**Saccharomyces cerevisiae BOI2 (BEM1-interacting protein 2)**

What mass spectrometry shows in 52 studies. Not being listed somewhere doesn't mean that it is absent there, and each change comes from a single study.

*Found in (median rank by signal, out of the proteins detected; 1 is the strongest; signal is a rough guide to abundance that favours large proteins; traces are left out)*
- cultured cells  #2000 of 3700 (41 studies, middle half 1500 to 2200)
- meiotic cells  #1700 of 2600 (1 study)

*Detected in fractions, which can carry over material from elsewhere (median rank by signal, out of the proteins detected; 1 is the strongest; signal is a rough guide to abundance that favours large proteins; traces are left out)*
- cultured cells, chromatin  #700 of 4600 (1 study)
- cultured cells, crude membranes  #800 of 3500 (1 study)

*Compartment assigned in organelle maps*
- plasma membrane (UniProt gives bud and bud neck)  yeast cells

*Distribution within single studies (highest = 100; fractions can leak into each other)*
- fractions of cultured cells: ER membranes, Rtn1 immunoisolation 100, crude membranes 58, carbonate-washed membranes 49, whole 38
- fractions of cultured cells: 30 kDa filter retentate 100, 50 kDa filter retentate 35, 100 kDa filter retentate 31

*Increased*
- 42 °C for 30 min vs 25 °C, control strain — Saccharomyces cerevisiae anchor-away strain cells — 1.7× (n=3)
- 42 °C for 30 min vs 25 °C, Hsf1-depleted Msn2/4-deleted cells — Saccharomyces cerevisiae anchor-away strain cells — 2.4× (n=3)
- 5 h vs 0 h in sporulation medium — diploid SK1 budding yeast cells — 1.7× (n=3)
- 37 °C vs 23 °C in wild type — mitochondria isolated from Saccharomyces cerevisiae YPH499 cells — 2.5× (n=4)

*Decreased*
- 46 °C for 10 min vs 25 °C — soluble fraction of Saccharomyces cerevisiae cultures — quantified only in 25 °C (n=3)
- 46 °C for 30 min vs 25 °C — soluble fraction of Saccharomyces cerevisiae cultures — quantified only in 25 °C (n=3)
- spe1 deletion vs wild type, both under 6 h nitrogen starvation — Saccharomyces cerevisiae BY4741 yeast cells — 2.1× (n=4)

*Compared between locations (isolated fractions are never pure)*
- Elo3-isolated ER membranes vs whole cell lysate — Saccharomyces cerevisiae cells expressing Elo3 bait grown in SCD complete medium — 1.4× higher (n=3)
- Rtn1-isolated ER membranes vs whole cell lysate — Saccharomyces cerevisiae cells expressing Rtn1 bait grown in SCD complete medium — 1.5× higher (n=3)

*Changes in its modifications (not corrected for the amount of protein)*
- S1012 phosphorylation (P39969): nitrogen starvation vs exponential growth, wild type — Saccharomyces cerevisiae wild-type cells grown in synthetic dextrose complete medium — 1.5× lower (n=6)
- S124 phosphorylation (P39969): nitrogen starvation vs exponential growth, wild type — Saccharomyces cerevisiae wild-type cells grown in synthetic dextrose complete medium — 1.8× higher (n=6)
- S178 phosphorylation (P39969): nitrogen starvation vs exponential growth, wild type — Saccharomyces cerevisiae wild-type cells grown in synthetic dextrose complete medium — 1.9× higher (n=6)
- S18 phosphorylation (P39969): heat shock vs exponential growth, both untreated — Saccharomyces cerevisiae cells grown in SD medium — 2.1× lower (n=3)
- S18 phosphorylation (P39969): nitrogen starvation vs exponential growth, wild type — Saccharomyces cerevisiae wild-type cells grown in synthetic dextrose complete medium — 1.7× higher (n=6)
- S18 phosphorylation (P39969): starvation vs exponential growth — Saccharomyces cerevisiae BY4741 cells — 3.7× lower (n=2)
- S191 phosphorylation (P39969): starvation vs exponential growth — Saccharomyces cerevisiae BY4741 cells — 2.7× higher (n=2)
- S24 phosphorylation (P39969): 8 days of starvation vs exponential growth, both untreated — Saccharomyces cerevisiae cells grown in SD medium — 8.6× lower (n=3)
- S24 phosphorylation (P39969): starvation vs exponential growth — Saccharomyces cerevisiae BY4741 cells — 4.7× lower (n=2)
- S28 phosphorylation (P39969): 8 days of starvation vs exponential growth, both untreated — Saccharomyces cerevisiae cells grown in SD medium — 3.1× lower (n=3)
- S28 phosphorylation (P39969): starvation vs exponential growth — Saccharomyces cerevisiae BY4741 cells — 10× lower (n=2)
- S36 phosphorylation (P39969): starvation vs exponential growth — Saccharomyces cerevisiae BY4741 cells — 3.4× lower (n=2)
- S373 phosphorylation (P39969): 8 days of starvation vs exponential growth, both untreated — Saccharomyces cerevisiae cells grown in SD medium — quantified only in day 8 untreated (n=3)
- S373 phosphorylation (P39969): starvation vs exponential growth — Saccharomyces cerevisiae BY4741 cells — 3.2× lower (n=2)
- S375 phosphorylation (P39969): rim15 deletion vs wild type, both treated with rapamycin for 1 h — Saccharomyces cerevisiae cells grown in synthetic dextrose complete medium — 3.3× higher (n=3)
- S375 phosphorylation (P39969): rapamycin for 1 h vs untreated, in npr1 deletion cells — Saccharomyces cerevisiae cells grown in synthetic dextrose complete medium — 1.8× higher (n=3)
- S375 phosphorylation (P39969): nitrogen starvation vs exponential growth, wild type — Saccharomyces cerevisiae wild-type cells grown in synthetic dextrose complete medium — 2.8× higher (n=6)
- S375 phosphorylation (P39969): starvation vs exponential growth — Saccharomyces cerevisiae BY4741 cells — 2.6× higher (n=2)
- S474 phosphorylation (P39969): nitrogen starvation vs exponential growth, wild type — Saccharomyces cerevisiae wild-type cells grown in synthetic dextrose complete medium — 2.1× higher (n=6)
- S477 phosphorylation (P39969): nitrogen starvation vs exponential growth, wild type — Saccharomyces cerevisiae wild-type cells grown in synthetic dextrose complete medium — 1.7× higher (n=6)
- S489 phosphorylation (P39969): rapamycin for 1 h vs untreated, in npr1 deletion cells — Saccharomyces cerevisiae cells grown in synthetic dextrose complete medium — 1.6× lower (n=3)
- S489 phosphorylation (P39969): PKA inhibitor vs untreated, in exponential growth — Saccharomyces cerevisiae cells grown in SD medium — 3.7× lower (n=3)
- S489 phosphorylation (P39969): 8 days of starvation vs exponential growth, both untreated — Saccharomyces cerevisiae cells grown in SD medium — quantified only in exponential untreated (n=3)
- S489 phosphorylation (P39969): heat shock vs exponential growth, both untreated — Saccharomyces cerevisiae cells grown in SD medium — 5.5× lower (n=3)
- S497 phosphorylation (P39969): nitrogen starvation vs exponential growth, wild type — Saccharomyces cerevisiae wild-type cells grown in synthetic dextrose complete medium — 1.5× higher (n=6)
- S519 phosphorylation (P39969): rim15 deletion vs wild type, both treated with rapamycin for 1 h — Saccharomyces cerevisiae cells grown in synthetic dextrose complete medium — 2.5× lower (n=3)
- S519 phosphorylation (P39969): 8 days of starvation vs exponential growth, both untreated — Saccharomyces cerevisiae cells grown in SD medium — 2.4× lower (n=3)
- S519 phosphorylation (P39969): starvation vs exponential growth — Saccharomyces cerevisiae BY4741 cells — 5.2× lower (n=2)
- S523 phosphorylation (P39969): 8 days of starvation vs exponential growth, both untreated — Saccharomyces cerevisiae cells grown in SD medium — 2.6× lower (n=3)
- S523 phosphorylation (P39969): nitrogen starvation vs exponential growth, wild type — Saccharomyces cerevisiae wild-type cells grown in synthetic dextrose complete medium — 1.6× lower (n=6)
- S523 phosphorylation (P39969): starvation vs exponential growth — Saccharomyces cerevisiae BY4741 cells — 5.6× lower (n=2)
- S528 phosphorylation (P39969): starvation vs exponential growth — Saccharomyces cerevisiae BY4741 cells — quantified only in Exponential (n=2)
- S534 phosphorylation (P39969): starvation vs exponential growth — Saccharomyces cerevisiae BY4741 cells — 4.5× higher (n=2)
- S563 phosphorylation (P39969): nocodazole mitotic arrest (90 min) vs early S-phase (30 min) after release from G1 — W303 Saccharomyces cerevisiae cells synchronized in G1 with alpha factor and released — 3.1× higher (n=3)
- S617 phosphorylation (P39969): nitrogen starvation vs exponential growth, wild type — Saccharomyces cerevisiae wild-type cells grown in synthetic dextrose complete medium — 1.7× lower (n=6)
- S643 phosphorylation (P39969): rapamycin for 1 h vs untreated, in npr1 deletion cells — Saccharomyces cerevisiae cells grown in synthetic dextrose complete medium — 1.6× lower (n=3)
- S647 phosphorylation (P39969): rapamycin for 1 h vs untreated, in npr1 deletion cells — Saccharomyces cerevisiae cells grown in synthetic dextrose complete medium — 1.8× lower (n=3)
- S648 phosphorylation (P39969): rapamycin for 1 h vs untreated, in npr1 deletion cells — Saccharomyces cerevisiae cells grown in synthetic dextrose complete medium — 1.6× lower (n=3)
- S667 phosphorylation (P39969): 8 days of starvation vs exponential growth, both untreated — Saccharomyces cerevisiae cells grown in SD medium — 2.2× higher (n=3)
- S667 phosphorylation (P39969): heat shock vs exponential growth, both untreated — Saccharomyces cerevisiae cells grown in SD medium — 1.6× lower (n=3)
- S678 phosphorylation (P39969): nitrogen starvation vs exponential growth, wild type — Saccharomyces cerevisiae wild-type cells grown in synthetic dextrose complete medium — 4.5× higher (n=6)
- S682 phosphorylation (P39969): rapamycin for 1 h vs untreated, in npr1 deletion cells — Saccharomyces cerevisiae cells grown in synthetic dextrose complete medium — 8.1× higher (n=3)
- S682 phosphorylation (P39969): nitrogen starvation vs exponential growth, wild type — Saccharomyces cerevisiae wild-type cells grown in synthetic dextrose complete medium — 3.3× higher (n=6)
- S683 phosphorylation (P39969): heat shock vs exponential growth, both untreated — Saccharomyces cerevisiae cells grown in SD medium — 8.3× lower (n=3)
- S683 phosphorylation (P39969): starvation vs exponential growth — Saccharomyces cerevisiae BY4741 cells — 7.6× lower (n=2)
- S723 phosphorylation (P39969): 8 days of starvation vs exponential growth, both untreated — Saccharomyces cerevisiae cells grown in SD medium — 5.6× lower (n=3)
- S723 phosphorylation (P39969): heat shock vs exponential growth, both untreated — Saccharomyces cerevisiae cells grown in SD medium — 8.8× lower (n=3)
- S723 phosphorylation (P39969): starvation vs exponential growth — Saccharomyces cerevisiae BY4741 cells — 3.3× lower (n=2)
- S751 phosphorylation (P39969): rapamycin for 1 h vs untreated, in npr1 deletion cells — Saccharomyces cerevisiae cells grown in synthetic dextrose complete medium — 1.5× lower (n=3)
- T16 phosphorylation (P39969): nitrogen starvation vs exponential growth, wild type — Saccharomyces cerevisiae wild-type cells grown in synthetic dextrose complete medium — 1.9× lower (n=6)
- T388 phosphorylation (P39969): rim15 deletion vs wild type, both treated with rapamycin for 1 h — Saccharomyces cerevisiae cells grown in synthetic dextrose complete medium — 3.3× lower (n=3)
- T388 phosphorylation (P39969): nitrogen starvation vs exponential growth, wild type — Saccharomyces cerevisiae wild-type cells grown in synthetic dextrose complete medium — 2.9× lower (n=6)
- T641 phosphorylation (P39969): rapamycin for 1 h vs untreated, in npr1 deletion cells — Saccharomyces cerevisiae cells grown in synthetic dextrose complete medium — 1.6× lower (n=3)